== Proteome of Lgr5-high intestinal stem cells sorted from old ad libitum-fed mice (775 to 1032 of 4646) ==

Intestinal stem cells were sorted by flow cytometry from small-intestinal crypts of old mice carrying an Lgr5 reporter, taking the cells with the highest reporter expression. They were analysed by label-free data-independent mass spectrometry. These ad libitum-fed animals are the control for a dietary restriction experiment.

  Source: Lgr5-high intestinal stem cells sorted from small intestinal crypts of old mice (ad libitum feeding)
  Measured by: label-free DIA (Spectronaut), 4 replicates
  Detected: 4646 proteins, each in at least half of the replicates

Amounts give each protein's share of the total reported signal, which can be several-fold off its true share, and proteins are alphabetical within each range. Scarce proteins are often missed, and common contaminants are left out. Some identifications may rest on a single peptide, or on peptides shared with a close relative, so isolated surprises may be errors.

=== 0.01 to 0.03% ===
Abhd14b (Putative protein-lysine deacylase ABHD14B); Abracl (Costars family protein ABRACL); Acads (Short-chain specific acyl-CoA dehydrogenase, mitochondrial); Acat2 (Acetyl-CoA acetyltransferase, cytosolic); Acot1 (Acyl-coenzyme A thioesterase 1); Acot13 (Acyl-coenzyme A thioesterase 13); Acsf2 (Medium-chain acyl-CoA ligase ACSF2, mitochondrial); Acss1 (Acetyl-coenzyme A synthetase 2-like, mitochondrial); Actr1b (Beta-centractin); Add1 (Alpha-adducin); Adrm1 (Proteasomal ubiquitin receptor ADRM1); Adss2 (Adenylosuccinate synthetase isozyme 2); Alad (Delta-aminolevulinic acid dehydratase); Aldh16a1 (Aldehyde dehydrogenase family 16 member A1); Ang4 (Angiogenin-4); Anp32e (Acidic leucine-rich nuclear phosphoprotein 32 family member E); Anpep (Aminopeptidase N); Anxa2 (Annexin A2); Ap1b1 (AP-1 complex subunit beta-1); Ap1m2 (AP-1 complex subunit mu-2); Apoo (MICOS complex subunit Mic26); Aqp1 (Aquaporin-1); Arf6 (ADP-ribosylation factor 6).
Arg2 (Arginase-2, mitochondrial); Arhgap1 (Rho GTPase-activating protein 1); Arl8a (ADP-ribosylation factor-like protein 8A); Arpc5 (Actin-related protein 2/3 complex subunit 5); Arpin (Arpin); Atad3a (ATPase family AAA domain-containing protein 3A); Atox1 (Copper transport protein ATOX1); Atp5if1 (ATPase inhibitor, mitochondrial); Avil (Advillin); B2m (Beta-2-microglobulin); B4galnt2 (Beta-1,4 N-acetylgalactosaminyltransferase 2); Blmh (Bleomycin hydrolase); Bpnt1 (3'(2'),5'-bisphosphate nucleotidase 1); Cacybp (Calcyclin-binding protein); Camta2 (Calmodulin-binding transcription activator 2); Cap1 (Adenylyl cyclase-associated protein 1); Caprin1 (Caprin-1); Capza2 (F-actin-capping protein subunit alpha-2); Cat (Catalase); Cbx1 (Chromobox protein homolog 1); Ccar2 (Cell cycle and apoptosis regulator protein 2); Cdc37 (Hsp90 co-chaperone Cdc37); Cdk2 (Cyclin-dependent kinase 2).
Ces2a (Pyrethroid hydrolase Ces2a); Chchd3 (MICOS complex subunit Mic19); Chd4 (Chromodomain-helicase-DNA-binding protein 4); Chmp4b (Charged multivesicular body protein 4b); Clta (Clathrin light chain A); Cluh (Clustered mitochondria protein homolog); Cmas (N-acylneuraminate cytidylyltransferase); Cndp2 (Cytosolic non-specific dipeptidase); Cnn3 (Calponin-3); Comt (Catechol O-methyltransferase); Copb2 (Coatomer subunit beta'); Copg1 (Coatomer subunit gamma-1); Copz1 (Coatomer subunit zeta-1); Coro1b (Coronin-1B); Coro1c (Coronin-1C); Cox20 (Cytochrome c oxidase assembly protein COX20, mitochondrial); Cpne3 (Copine-3); Cpt2 (Carnitine O-palmitoyltransferase 2, mitochondrial); Csde1 (Cold shock domain-containing protein E1); Cse1l (Exportin-2); Ctbp1 (C-terminal-binding protein 1); Ctnna2 (Catenin alpha-2); Ctsd (Cathepsin D).
Dclk2 (Serine/threonine-protein kinase DCLK2); Dcps (m7GpppX diphosphatase); Ddx39a (ATP-dependent RNA helicase DDX39A); Defa9 (Alpha-defensin 9); Dera (Deoxyribose-phosphate aldolase); Dhx15 (ATP-dependent RNA helicase DHX15); Dnaja1 (DnaJ homolog subfamily A member 1); Dnaja2 (DnaJ homolog subfamily A member 2); Dnpep (Aspartyl aminopeptidase); Dpp3 (Dipeptidyl peptidase 3); Dpysl2 (Dihydropyrimidinase-related protein 2); Drg1 (Developmentally-regulated GTP-binding protein 1); Eif1ax (Eukaryotic translation initiation factor 1A, X-chromosomal); Eif2a (Eukaryotic translation initiation factor 2A); Eif2s3x (Eukaryotic translation initiation factor 2 subunit 3, X-linked); Eif2s3y (Eukaryotic translation initiation factor 2 subunit 3, Y-linked); Eif3k (Eukaryotic translation initiation factor 3 subunit K); Eif4e (Eukaryotic translation initiation factor 4E); Eif5 (Eukaryotic translation initiation factor 5); Epb41l3 (Band 4.1-like protein 3); Ergic1 (Endoplasmic reticulum-Golgi intermediate compartment protein 1); Etfdh (Electron transfer flavoprotein-ubiquinone oxidoreductase, mitochondrial); Fabp1 (Fatty acid-binding protein, liver).
FAM120A (Constitutive coactivator of PPAR-gamma-like protein 1); Farsa (Phenylalanine--tRNA ligase alpha subunit); Fbp1 (Fructose-1,6-bisphosphatase 1); Fen1 (Flap endonuclease 1); Fkbp1a (Peptidyl-prolyl cis-trans isomerase FKBP1A); Flnb (Filamin-B); Galnt12 (Polypeptide N-acetylgalactosaminyltransferase 12); Gar1 (H/ACA ribonucleoprotein complex subunit 1); Gart (Trifunctional purine biosynthetic protein adenosine-3); Gatd3 (Glutamine amidotransferase-like class 1 domain-containing protein 3, mitochondrial); Gfm1 (Elongation factor G, mitochondrial); Glb1 (Beta-galactosidase); Gls (Glutaminase kidney isoform, mitochondrial); Gmps (GMP synthase [glutamine-hydrolyzing]); Gng12 (Guanine nucleotide-binding protein G(I)/G(S)/G(O) subunit gamma-12); Got1 (Aspartate aminotransferase, cytoplasmic); Gpx1 (Glutathione peroxidase 1); Grhpr (Glyoxylate reductase/hydroxypyruvate reductase); Gspt1 (Eukaryotic peptide chain release factor GTP-binding subunit ERF3A); Gstm1 (Glutathione S-transferase Mu 1); Gstm3 (Glutathione S-transferase Mu 3); Gtf2i (General transcription factor II-I); Habp2 (Factor VII-activating protease).
Hic2 (Hypermethylated in cancer 2 protein); Hm13 (Signal peptide peptidase); Hnf4a (Hepatocyte nuclear factor 4-alpha); Hnrnpdl (Heterogeneous nuclear ribonucleoprotein D-like); Hsd17b11 (Estradiol 17-beta-dehydrogenase 11); Hyou1 (Hypoxia up-regulated protein 1); Ifitm2 (Interferon-induced transmembrane protein 2); Igkc (Immunoglobulin kappa constant); Ipo7 (Importin-7); Irag2 (Inositol 1,4,5-triphosphate receptor associated 2); Itga6 (Integrin alpha-6); Itgb1 (Integrin beta-1); Itgb6 (Integrin beta-6); Ivd (Isovaleryl-CoA dehydrogenase, mitochondrial); Jpt2 (Jupiter microtubule associated homolog 2); Lamp2 (Lysosome-associated membrane glycoprotein 2); Letm1 (Mitochondrial proton/calcium exchanger protein); Lgals9 (Galectin-9); Lig1 (DNA ligase 1); Lima1 (LIM domain and actin-binding protein 1); Lin7c (Protein lin-7 homolog C); Lman2 (Vesicular integral-membrane protein VIP36); Lmna (Prelamin-A/C).
Lsm8 (U6 snRNA-associated Sm-like protein LSm8); Magoh (Protein mago nashi homolog); Mapre1 (Microtubule-associated protein RP/EB family member 1); Matr3 (Matrin-3); Mbnl1 (Muscleblind-like protein 1); Mcm6 (DNA replication licensing factor MCM6); Mcu (Calcium uniporter protein, mitochondrial); Metap2 (Methionine aminopeptidase 2); Muc13 (Mucin-13); Mvp (Major vault protein); Myh10 (Myosin-10); Mylk (Myosin light chain kinase, smooth muscle); Myo1d (Unconventional myosin-Id); Myo7b (Unconventional myosin-VIIb); Naa15 (N-alpha-acetyltransferase 15, NatA auxiliary subunit); Nap1l1 (Nucleosome assembly protein 1-like 1); Nap1l4 (Nucleosome assembly protein 1-like 4); Napa (Alpha-soluble NSF attachment protein); Ndufa12 (NADH dehydrogenase [ubiquinone] 1 alpha subcomplex subunit 12); Ndufa2 (NADH dehydrogenase [ubiquinone] 1 alpha subcomplex subunit 2); Ndufa7 (NADH dehydrogenase [ubiquinone] 1 alpha subcomplex subunit 7); Ndufa9 (NADH dehydrogenase [ubiquinone] 1 alpha subcomplex subunit 9, mitochondrial); Ndufab1 (Acyl carrier protein, mitochondrial).
Ndufb3 (NADH dehydrogenase [ubiquinone] 1 beta subcomplex subunit 3); Ndufb6 (NADH dehydrogenase [ubiquinone] 1 beta subcomplex subunit 6); Ndufb8 (NADH dehydrogenase [ubiquinone] 1 beta subcomplex subunit 8, mitochondrial); Ndufs5 (NADH dehydrogenase [ubiquinone] iron-sulfur protein 5); Ndufs7 (NADH dehydrogenase [ubiquinone] iron-sulfur protein 7, mitochondrial); Nif3l1 (NIF3-like protein 1); Nmt1 (Glycylpeptide N-tetradecanoyltransferase 1); Nop58 (Nucleolar protein 58); Npepps (Puromycin-sensitive aminopeptidase); Npm3 (Nucleoplasmin-3); Nsun2 (RNA cytosine C(5)-methyltransferase NSUN2); Nucb1 (Nucleobindin-1); Nucks1 (Nuclear ubiquitous casein and cyclin-dependent kinase substrate 1); Nudc (Nuclear migration protein nudC); Nutf2 (Nuclear transport factor 2); Ola1 (Obg-like ATPase 1); Pak2 (Serine/threonine-protein kinase PAK 2); Parp1 (Poly [ADP-ribose] polymerase 1); Pcca (Propionyl-CoA carboxylase alpha chain, mitochondrial); Pccb (Propionyl-CoA carboxylase beta chain, mitochondrial); Pcdh20 (Protocadherin-20); Pdap1 (28 kDa heat- and acid-stable phosphoprotein); Pdxdc1 (Pyridoxal-dependent decarboxylase domain-containing protein 1).
Pepd (Xaa-Pro dipeptidase); Pfas (Phosphoribosylformylglycinamidine synthase); Pgm3 (Phosphoacetylglucosamine mutase); Pgp (Glycerol-3-phosphate phosphatase); Pls3 (Plastin-3); Ppp1cb (Serine/threonine-protein phosphatase PP1-beta catalytic subunit); Prdx5 (Peroxiredoxin-5, mitochondrial); Prpsap1 (Phosphoribosyl pyrophosphate synthase-associated protein 1); Psmb4 (Proteasome subunit beta type-4); Psmb7 (Proteasome subunit beta type-7); Psmc1 (26S proteasome regulatory subunit 4); Psmd12 (26S proteasome non-ATPase regulatory subunit 12); Psmd13 (26S proteasome non-ATPase regulatory subunit 13); Psmd7 (26S proteasome non-ATPase regulatory subunit 7); Psmd8 (26S proteasome non-ATPase regulatory subunit 8); Psmg1 (Proteasome assembly chaperone 1); Pycr3 (Pyrroline-5-carboxylate reductase 3); Q91V76 (Ester hydrolase C11orf54 homolog); Rab10 (Ras-related protein Rab-10); Rab18 (Ras-related protein Rab-18); Rangap1 (Ran GTPase-activating protein 1); Rbm14 (RNA-binding protein 14); Rnh1 (Ribonuclease inhibitor).
Rpa1 (Replication protein A 70 kDa DNA-binding subunit); Rpl29 (Large ribosomal subunit protein eL29); Rps29 (Small ribosomal subunit protein uS14); Rps6ka1 (Ribosomal protein S6 kinase alpha-1); Rrbp1 (Ribosome-binding protein 1); Rtn1 (Reticulon-1); Rtn3 (Reticulon-3); RTRAF (RNA transcription, translation and transport factor protein); Safb (Scaffold attachment factor B1); Samm50 (Sorting and assembly machinery component 50 homolog); Sap18 (Histone deacetylase complex subunit SAP18); Scp2 (Sterol carrier protein 2); Sdhc (Succinate dehydrogenase cytochrome b560 subunit, mitochondrial); Sec31a (Protein transport protein Sec31A); Sec61g (Protein transport protein Sec61 subunit gamma); Sf3a3 (Splicing factor 3A subunit 3); Slc16a1 (Monocarboxylate transporter 1); Slc25a10 (Mitochondrial dicarboxylate carrier); Slc25a15 (Mitochondrial ornithine transporter 1); Smarca5 (SWI/SNF-related matrix-associated actin-dependent regulator of chromatin subfamily A member 5); Snrnp200 (U5 small nuclear ribonucleoprotein 200 kDa helicase); Sod2 (Superoxide dismutase [Mn], mitochondrial); Sord (Sorbitol dehydrogenase).
Spcs2 (Signal peptidase complex subunit 2); Sqor (Sulfide:quinone oxidoreductase, mitochondrial); Srm (Spermidine synthase); Srrm1 (Serine/arginine repetitive matrix protein 1); Srrt (Serrate RNA effector molecule homolog); Srsf5 (Serine/arginine-rich splicing factor 5); Srsf6 (Serine/arginine-rich splicing factor 6); Ssr3 (Translocon-associated protein subunit gamma); Strap (Serine-threonine kinase receptor-associated protein); Tfrc (Transferrin receptor protein 1); Timm44 (Mitochondrial import inner membrane translocase subunit TIM44); Tmed10 (Transmembrane emp24 domain-containing protein 10); Tmem14c (Transmembrane protein 14C); Tmem33 (Transmembrane protein 33); Top1 (DNA topoisomerase 1); Trim23 (E3 ubiquitin-protein ligase TRIM23); Tst (Thiosulfate sulfurtransferase); Txndc12 (Thioredoxin domain-containing protein 12); Uba2 (SUMO-activating enzyme subunit 2); Ube2i (SUMO-conjugating enzyme UBC9); Ugdh (UDP-glucose 6-dehydrogenase); Uggt1 (UDP-glucose:glycoprotein glucosyltransferase 1); Upf1 (Regulator of nonsense transcripts 1).
Usp54 (Ubiquitin carboxyl-terminal hydrolase 54); Vps35 (Vacuolar protein sorting-associated protein 35); Xpo1 (Exportin-1); Xrcc5 (X-ray repair cross-complementing protein 5); Ywhah (14-3-3 protein eta).